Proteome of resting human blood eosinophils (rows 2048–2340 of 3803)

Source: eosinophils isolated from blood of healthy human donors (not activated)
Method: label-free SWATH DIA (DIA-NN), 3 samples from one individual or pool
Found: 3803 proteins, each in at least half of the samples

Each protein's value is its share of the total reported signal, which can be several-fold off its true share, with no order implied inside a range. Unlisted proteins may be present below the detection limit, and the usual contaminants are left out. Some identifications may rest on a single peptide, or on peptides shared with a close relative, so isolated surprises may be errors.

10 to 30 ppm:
ABCF1 (ATP-binding cassette sub-family F member 1) [Q8NE71]
ABRAXAS2 (BRISC complex subunit Abraxas 2) [Q15018]
ACOT13 (Acyl-coenzyme A thioesterase 13) [Q9NPJ3]
ACP5 (Tartrate-resistant acid phosphatase type 5) [P13686]
ACSL1 (Long-chain-fatty-acid--CoA ligase 1) [P33121]
ADGRE2 (Adhesion G protein-coupled receptor E2) [Q9UHX3]
ADPRS (ADP-ribosylhydrolase ARH3) [Q9NX46]
AFG3L2 (Mitochondrial inner membrane m-AAA protease component AFG3L2) [Q9Y4W6]
AGFG1 (Arf-GAP domain and FG repeat-containing protein 1) [P52594]
AGPAT1 (1-acyl-sn-glycerol-3-phosphate acyltransferase alpha) [Q99943]
AGT (Angiotensinogen) [P01019]
ANKRD22 (Ankyrin repeat domain-containing protein 22) [Q5VYY1]
APOE (Apolipoprotein E) [P02649]
APOOL (MICOS complex subunit MIC27) [Q6UXV4]
ARFGEF2/ARFGEF1 (Brefeldin A-inhibited guanine nucleotide-exchange protein 2) [Q9Y6D5]
ARFIP1 (Arfaptin-1) [P53367]
ARHGAP18 (Rho GTPase-activating protein 18) [Q8N392]
ATOX1 (Copper transport protein ATOX1) [O00244]
ATP1B3 (Sodium/potassium-transporting ATPase subunit beta-3) [P54709]
ATP5F1E/ATP5F1EP2 (ATP synthase F(1) complex subunit epsilon, mitochondrial) [P56381]
ATP5MK (ATP synthase F(0) complex subunit k, mitochondrial) [Q96IX5]
ATP5PF (ATP synthase peripheral stalk subunit F6, mitochondrial) [P18859]
BAG1 (BAG family molecular chaperone regulator 1) [Q99933]
BAG6 (Large proline-rich protein BAG6) [P46379]
BCL2L13 (Bcl-2-like protein 13) [Q9BXK5]
BCL7C (B-cell CLL/lymphoma 7 protein family member C) [Q8WUZ0]
C3AR1 (C3a anaphylatoxin chemotactic receptor) [Q16581]
CA1 (Carbonic anhydrase 1) [P00915]
CAPN7 (Calpain-7) [Q9Y6W3]
CCAR1 (Cell division cycle and apoptosis regulator protein 1) [Q8IX12]
CCDC9 (Coiled-coil domain-containing protein 9) [Q9Y3X0]
CCDC93 (Coiled-coil domain-containing protein 93) [Q567U6]
CD53 (Leukocyte surface antigen CD53) [P19397]
CDK5RAP3 (CDK5 regulatory subunit-associated protein 3) [Q96JB5]
CDKN2AIP (CDKN2A-interacting protein) [Q9NXV6]
CEBPB (CCAAT/enhancer-binding protein beta) [P17676]
CEBPE (CCAAT/enhancer-binding protein epsilon) [Q15744]
CENPF (Centromere protein F) [P49454]
CES1 (Liver carboxylesterase 1) [P23141]
CGGBP1 (CGG triplet repeat-binding protein 1) [Q9UFW8]
CHD3/CHD4 (Chromodomain-helicase-DNA-binding protein 3) [Q12873]
CHD4 (Chromodomain-helicase-DNA-binding protein 4) [Q14839]
CIAO1 (Probable cytosolic iron-sulfur protein assembly protein CIAO1) [O76071]
CIAO2A (Cytosolic iron-sulfur assembly component 2A) [Q9H5X1]
CNPY3 (Protein canopy homolog 3) [Q9BT09]
COASY (Bifunctional coenzyme A synthase) [Q13057]
COMMD4 (COMM domain-containing protein 4) [Q9H0A8]
COPS5 (COP9 signalosome complex subunit 5) [Q92905]
COPS6 (COP9 signalosome complex subunit 6) [Q7L5N1]
COPS7B (COP9 signalosome complex subunit 7b) [Q9H9Q2]
CPAP (Centrosomal P4.1-associated protein) [Q9HC77]
CPSF7 (Cleavage and polyadenylation specificity factor subunit 7) [Q8N684]
CPT2 (Carnitine O-palmitoyltransferase 2, mitochondrial) [P23786]
CRYZ (Quinone oxidoreductase) [Q08257]
CSNK2A2 (Casein kinase II subunit alpha') [P19784]
CSTF2 (Cleavage stimulation factor subunit 2) [P33240]
CUL2 (Cullin-2) [Q13617]
CUL3 (Cullin-3) [Q13618]
CUL4B (Cullin-4B) [Q13620]
CUTC (Copper homeostasis protein cutC homolog) [Q9NTM9]
CYB5R4 (Cytochrome b5 reductase 4) [Q7L1T6]
DARS2 (Aspartate--tRNA ligase, mitochondrial) [Q6PI48]
DFFA (DNA fragmentation factor subunit alpha) [O00273]
DHRS11 (Dehydrogenase/reductase SDR family member 11) [Q6UWP2]
DNAJA1 (DnaJ homolog subfamily A member 1) [P31689]
DNAJC7 (DnaJ homolog subfamily C member 7) [Q99615]
DPM1 (Dolichol-phosphate mannosyltransferase subunit 1) [O60762]
DPY30 (Protein dpy-30 homolog) [Q9C005]
DPYSL2 (Dihydropyrimidinase-related protein 2) [Q16555]
DUT (Deoxyuridine 5'-triphosphate nucleotidohydrolase, mitochondrial) [P33316]
DYNC1LI1 (Cytoplasmic dynein 1 light intermediate chain 1) [Q9Y6G9]
EEF1E1 (Eukaryotic translation elongation factor 1 epsilon-1) [O43324]
EEFSEC (Selenocysteine-specific elongation factor) [P57772]
EIF3G (Eukaryotic translation initiation factor 3 subunit G) [O75821]
EIF3M (Eukaryotic translation initiation factor 3 subunit M) [Q7L2H7]
EIF4EBP1 (Eukaryotic translation initiation factor 4E-binding protein 1) [Q13541]
EIF4G1 (Eukaryotic translation initiation factor 4 gamma 1) [Q04637]
EML3 (Echinoderm microtubule-associated protein-like 3) [Q32P44]
EPB41/EPB41L3 (Protein 4.1) [P11171]
EPN1 (Epsin-1) [Q9Y6I3]
ERMP1 (Endoplasmic reticulum metallopeptidase 1) [Q7Z2K6]
ETFDH (Electron transfer flavoprotein-ubiquinone oxidoreductase, mitochondrial) [Q16134]
EXOC7 (Exocyst complex component 7) [Q9UPT5]
FAF2 (FAS-associated factor 2) [Q96CS3]
FCER1G (High affinity immunoglobulin epsilon receptor subunit gamma) [P30273]
FGD4 (FYVE, RhoGEF and PH domain-containing protein 4) [Q96M96]
FIP1L1 (Pre-mRNA 3'-end-processing factor FIP1) [Q6UN15]
FKBP4 (Peptidyl-prolyl cis-trans isomerase FKBP4) [Q02790]
FRG1 (Protein FRG1) [Q14331]
GAPVD1 (GTPase-activating protein and VPS9 domain-containing protein 1) [Q14C86]
GATD1 (Glutamine amidotransferase-like class 1 domain-containing protein 1) [Q8NB37]
GGA1 (ADP-ribosylation factor-binding protein GGA1) [Q9UJY5]
GLMN (Glomulin) [Q92990]
GNPDA1 (Glucosamine-6-phosphate deaminase 1) [P46926]
GON7 (EKC/KEOPS complex subunit GON7) [Q9BXV9]
GSTT1 (Glutathione S-transferase theta-1) [P30711]
HIP1R (Huntingtin-interacting protein 1-related protein) [O75146]
HLA-DPA1 (HLA class II histocompatibility antigen, DP alpha 1 chain) [P20036]
HMGCL (Hydroxymethylglutaryl-CoA lyase, mitochondrial) [P35914]
HTATIP2 (Protein HTATIP2) [Q9BUP3]
IARS1 (Isoleucine--tRNA ligase, cytoplasmic) [P41252]
IARS2 (Isoleucine--tRNA ligase, mitochondrial) [Q9NSE4]
IDH3A (Isocitrate dehydrogenase [NAD] subunit alpha, mitochondrial) [P50213]
IDS (Iduronate 2-sulfatase) [P22304]
IGBP1 (Immunoglobulin-binding protein 1) [P78318]
IGLV1-51 (Immunoglobulin lambda variable 1-51) [P01701]
IK (Protein Red) [Q13123]
ILVBL (2-hydroxyacyl-CoA lyase 2) [A1L0T0]
INPP4A (Inositol polyphosphate-4-phosphatase type I A) [Q96PE3]
INPP5B (Type II inositol 1,4,5-trisphosphate 5-phosphatase) [P32019]
INPPL1/INPP5D (Phosphatidylinositol 3,4,5-trisphosphate 5-phosphatase 2) [O15357]
IRF2BP2/IRF2BP1/IRF2BPL (Interferon regulatory factor 2-binding protein 2) [Q7Z5L9]
IRF3 (Interferon regulatory factor 3) [Q14653]
ISOC1 (Isochorismatase domain-containing protein 1) [Q96CN7]
ITGB1 (Integrin beta-1) [P05556]
ITPK1 (Inositol-tetrakisphosphate 1-kinase) [Q13572]
KDM3B (Lysine-specific demethylase 3B) [Q7LBC6]
KPNA3/KPNA4 (Importin subunit alpha-4) [O00505]
KPNA4 (Importin subunit alpha-3) [O00629]
KRAS (GTPase KRas) [P01116]
KYAT3 (Kynurenine--oxoglutarate transaminase 3) [Q6YP21]
LANCL1 (Glutathione S-transferase LANCL1) [O43813]
LARS1 (Leucine--tRNA ligase, cytoplasmic) [Q9P2J5]
LIPA (Lysosomal acid lipase/cholesteryl ester hydrolase) [P38571]
LRMDA (Leucine-rich melanocyte differentiation-associated protein) [Q9H2I8]
LRPAP1 (Alpha-2-macroglobulin receptor-associated protein) [P30533]
LSM1 (U6 snRNA-associated Sm-like protein LSm1) [O15116]
LYSMD2 (LysM and putative peptidoglycan-binding domain-containing protein 2) [Q8IV50]
MAGT1 (Dolichyl-diphosphooligosaccharide--protein glycosyltransferase subunit MAGT1) [Q9H0U3]
MAPK9 (Mitogen-activated protein kinase 9) [P45984]
MAVS (Mitochondrial antiviral-signaling protein) [Q7Z434]
MAX (Protein max) [P61244]
MCM2 (DNA replication licensing factor MCM2) [P49736]
MCM6 (DNA replication licensing factor MCM6) [Q14566]
METAP1 (Methionine aminopeptidase 1) [P53582]
METTL26 (Methyltransferase-like 26) [Q96S19]
MFSD1 (Lysosomal dipeptide transporter MFSD1) [Q9H3U5]
MGST2 (Microsomal glutathione S-transferase 2) [Q99735]
MPI (Mannose-6-phosphate isomerase) [P34949]
MRE11 (Double-strand break repair protein MRE11) [P49959]
MRI1 (Methylthioribose-1-phosphate isomerase) [Q9BV20]
MTDH (Protein LYRIC) [Q86UE4]
NAA15 (N-alpha-acetyltransferase 15, NatA auxiliary subunit) [Q9BXJ9]
NADSYN1 (Glutamine-dependent NAD(+) synthetase) [Q6IA69]
NAPG (Gamma-soluble NSF attachment protein) [Q99747]
NBN (Nibrin) [O60934]
NDRG3 (Protein NDRG3) [Q9UGV2]
NDUFA2 (NADH dehydrogenase [ubiquinone] 1 alpha subcomplex subunit 2) [O43678]
NDUFB11 (NADH dehydrogenase [ubiquinone] 1 beta subcomplex subunit 11, mitochondrial) [Q9NX14]
NDUFB8 (NADH dehydrogenase [ubiquinone] 1 beta subcomplex subunit 8, mitochondrial) [O95169]
NDUFV1 (NADH dehydrogenase [ubiquinone] flavoprotein 1, mitochondrial) [P49821]
NEK7 (Serine/threonine-protein kinase Nek7) [Q8TDX7]
NENF (Neudesin) [Q9UMX5]
NHSL2 (NHS-like protein 2) [Q5HYW2]
NMT1 (Glycylpeptide N-tetradecanoyltransferase 1) [P30419]
NOP10 (H/ACA ribonucleoprotein complex subunit 3) [Q9NPE3]
NRBF2 (Nuclear receptor-binding factor 2) [Q96F24]
NRBP1 (Nuclear receptor-binding protein) [Q9UHY1]
NRM (Nurim) [Q8IXM6]
NSUN2 (RNA cytosine C(5)-methyltransferase NSUN2) [Q08J23]
NT5C (5'(3')-deoxyribonucleotidase, cytosolic type) [Q8TCD5]
NT5DC1 (5'-nucleotidase domain-containing protein 1) [Q5TFE4]
NTPCR (Cancer-related nucleoside-triphosphatase) [Q9BSD7]
NUCKS1 (Nuclear ubiquitous casein and cyclin-dependent kinase substrate 1) [Q9H1E3]
NUP214 (Nuclear pore complex protein Nup214) [P35658]
NUP98 (Nuclear pore complex protein Nup98-Nup96) [P52948]
OGA (Protein O-GlcNAcase) [O60502]
OSBP (Oxysterol-binding protein 1) [P22059]
OTULIN (Ubiquitin thioesterase otulin) [Q96BN8]
OXCT1 (Succinyl-CoA:3-ketoacid coenzyme A transferase 1, mitochondrial) [P55809]
PAFAH2 (Platelet-activating factor acetylhydrolase 2, cytoplasmic) [Q99487]
PCDHGA9/PCDHGA8 (Protocadherin gamma-A9) [Q9Y5G4]
PCYT2 (Ethanolamine-phosphate cytidylyltransferase) [Q99447]
PDCD5 (Programmed cell death protein 5) [O14737]
PDIA5 (Protein disulfide-isomerase A5) [Q14554]
PDLIM5 (PDZ and LIM domain protein 5) [Q96HC4]
PDS5A (Sister chromatid cohesion protein PDS5 homolog A) [Q29RF7]
PDXDC1 (Pyridoxal-dependent decarboxylase domain-containing protein 1) [Q6P996]
PEX6 (Peroxisomal ATPase PEX6) [Q13608]
PHGDH (D-3-phosphoglycerate dehydrogenase) [O43175]
PHKB (Phosphorylase b kinase regulatory subunit beta) [Q93100]
PICALM (Phosphatidylinositol-binding clathrin assembly protein) [Q13492]
PIGS (GPI-anchor transamidase component PIGS) [Q96S52]
PIGT (GPI-anchor transamidase component PIGT) [Q969N2]
PITPNM1 (Membrane-associated phosphatidylinositol transfer protein 1) [O00562]
PLAA (Phospholipase A-2-activating protein) [Q9Y263]
PLAUR (Urokinase plasminogen activator surface receptor) [Q03405]
PLD1 (Phospholipase D1) [Q13393]
PLEKHF2 (Pleckstrin homology domain-containing family F member 2) [Q9H8W4]
PLGRKT (Plasminogen receptor (KT)) [Q9HBL7]
PLS1 (Plastin-1) [Q14651]
PLSCR1 (Phospholipid scramblase 1) [O15162]
PLXNC1 (Plexin-C1) [O60486]
PNPLA6 (Patatin-like phospholipase domain-containing protein 6) [Q8IY17]
POFUT1 (GDP-fucose protein O-fucosyltransferase 1) [Q9H488]
POLD1 (DNA polymerase delta catalytic subunit) [P28340]
POLR1E (DNA-directed RNA polymerase I subunit RPA49) [Q9GZS1]
POLR2A (DNA-directed RNA polymerase II subunit RPB1) [P24928]
POLR2B (DNA-directed RNA polymerase II subunit RPB2) [P30876]
PPP1R18 (Phostensin) [Q6NYC8]
PPP4R1 (Serine/threonine-protein phosphatase 4 regulatory subunit 1) [Q8TF05]
PPP5C (Serine/threonine-protein phosphatase 5) [P53041]
PREB (Guanine nucleotide-exchange factor SEC12) [Q9HCU5]
PRKAB1 (5'-AMP-activated protein kinase subunit beta-1) [Q9Y478]
PRPF3 (U4/U6 small nuclear ribonucleoprotein Prp3) [O43395]
PSMD10 (26S proteasome non-ATPase regulatory subunit 10) [O75832]
PTGS1 (Prostaglandin G/H synthase 1) [P23219]
PTPN12 (Tyrosine-protein phosphatase non-receptor type 12) [Q05209]
PYM1 (Partner of Y14 and mago) [Q9BRP8]
RAB9A (Ras-related protein Rab-9A) [P51151]
RABGGTA (Geranylgeranyl transferase type-2 subunit alpha) [Q92696]
RAD50 (DNA repair protein RAD50) [Q92878]
RANBP6 (Ran-binding protein 6) [O60518]
RANGAP1 (Ran GTPase-activating protein 1) [P46060]
RAVER1 (Ribonucleoprotein PTB-binding 1) [Q8IY67]
RBBP5 (Retinoblastoma-binding protein 5) [Q15291]
RBBP7 (Histone-binding protein RBBP7) [Q16576]
RBM17 (Splicing factor 45) [Q96I25]
RBM26 (RNA-binding protein 26) [Q5T8P6]
RBM42 (RNA-binding protein 42) [Q9BTD8]
RHEB (GTP-binding protein Rheb) [Q15382]
RIC8A (Chaperone Ric-8A) [Q9NPQ8]
RIPK1 (Receptor-interacting serine/threonine-protein kinase 1) [Q13546]
RNASEH2A (Ribonuclease H2 subunit A) [O75792]
RPL9 (Large ribosomal subunit protein uL6) [P32969]
RPS27 (Small ribosomal subunit protein eS27) [P42677]
RPS6KA5/RPS6KA4 (Ribosomal protein S6 kinase alpha-5) [O75582]
RUFY2/RUFY1 (RUN and FYVE domain-containing protein 2) [Q8WXA3]
SAMM50 (Sorting and assembly machinery component 50 homolog) [Q9Y512]
SCAF4/SCAF8 (SR-related and CTD-associated factor 4) [O95104]
SCAMP3 (Secretory carrier-associated membrane protein 3) [O14828]
SCML2 (Sex comb on midleg-like protein 2) [Q9UQR0]
SDE2 (Splicing regulator SDE2) [Q6IQ49]
SEC16A (Protein transport protein Sec16A) [O15027]
SEC23A (Protein transport protein Sec23A) [Q15436]
SEC62 (Translocation protein SEC62) [Q99442]
SELL (L-selectin) [P14151]
SEPTIN1 (Septin-1) [Q8WYJ6]
SEPTIN11 (Septin-11) [Q9NVA2]
SERPINB6/SERPINB8 (Serpin B6) [P35237]
SERPINC1 (Antithrombin-III) [P01008]
SERPINF2 (Alpha-2-antiplasmin) [P08697]
SF3B4 (Splicing factor 3B subunit 4) [Q15427]
SF3B6 (Splicing factor 3B subunit 6) [Q9Y3B4]
SGTA (Small glutamine-rich tetratricopeptide repeat-containing protein alpha) [O43765]
SHMT2 (Serine hydroxymethyltransferase, mitochondrial) [P34897]
SIGLEC10 (Sialic acid-binding Ig-like lectin 10) [Q96LC7]
SIN3A (Paired amphipathic helix protein Sin3a) [Q96ST3]
SLC3A2 (Amino acid transporter heavy chain SLC3A2) [P08195]
SLMAP (Sarcolemmal membrane-associated protein) [Q14BN4]
SMARCE1 (SWI/SNF-related matrix-associated actin-dependent regulator of chromatin subfamily E member 1) [Q969G3]
SMU1 (WD40 repeat-containing protein SMU1) [Q2TAY7]
SNAP29 (Synaptosomal-associated protein 29) [O95721]
SRP72 (Signal recognition particle subunit SRP72) [O76094]
SRSF5 (Serine/arginine-rich splicing factor 5) [Q13243]
SSH3 (Protein phosphatase Slingshot homolog 3) [Q8TE77]
STBD1 (Starch-binding domain-containing protein 1) [O95210]
STRIP1 (Striatin-interacting protein 1) [Q5VSL9]
SUCLA2 (Succinate--CoA ligase [ADP-forming] subunit beta, mitochondrial) [Q9P2R7]
SUPT5H (Transcription elongation factor SPT5) [O00267]
SVIL (Supervillin) [O95425]
TBCC (Tubulin-specific chaperone C) [Q15814]
TBL3 (Transducin beta-like protein 3) [Q12788]
TECR (Very-long-chain enoyl-CoA reductase) [Q9NZ01]
TFAM (Transcription factor A, mitochondrial) [Q00059]
TIMM13 (Mitochondrial import inner membrane translocase subunit Tim13) [Q9Y5L4]
TMBIM1 (Protein lifeguard 3) [Q969X1]
TMCO1 (Calcium load-activated calcium channel) [Q9UM00]
TPMT (Thiopurine S-methyltransferase) [P51580]
TRA2A (Transformer-2 protein homolog alpha) [Q13595]
TST (Thiosulfate sulfurtransferase) [Q16762]
U2SURP (U2 snRNP-associated SURP motif-containing protein) [O15042]
UBE2Z (Ubiquitin-conjugating enzyme E2 Z) [Q9H832]
UBE4A (Ubiquitin conjugation factor E4 A) [Q14139]
UBQLN1 (Ubiquilin-1) [Q9UMX0]
UBTF (Nucleolar transcription factor 1) [P17480]
USP4 (Ubiquitin carboxyl-terminal hydrolase 4) [Q13107]
VPS35L (VPS35 endosomal protein-sorting factor-like) [Q7Z3J2]
VPS36 (Vacuolar protein-sorting-associated protein 36) [Q86VN1]
VPS41 (Vacuolar protein sorting-associated protein 41 homolog) [P49754]
VTI1B (Vesicle transport through interaction with t-SNAREs homolog 1B) [Q9UEU0]
WASH3P/WASH2P (Putative WAS protein family homolog 3) [C4AMC7]
WASHC3 (WASH complex subunit 3) [Q9Y3C0]
WDR26 (WD repeat-containing protein 26) [Q9H7D7]
WDR37 (WD repeat-containing protein 37) [Q9Y2I8]
WDR44 (WD repeat-containing protein 44) [Q5JSH3]
WDR5 (WD repeat-containing protein 5) [P61964]
WDR91 (WD repeat-containing protein 91) [A4D1P6]
WIPI1 (WD repeat domain phosphoinositide-interacting protein 1) [Q5MNZ9]
XPO7 (Exportin-7) [Q9UIA9]
ZBTB8OS (Protein archease) [Q8IWT0]
ZMPSTE24 (CAAX prenyl protease 1 homolog) [O75844]
ZRANB2 (Zinc finger Ran-binding domain-containing protein 2) [O95218]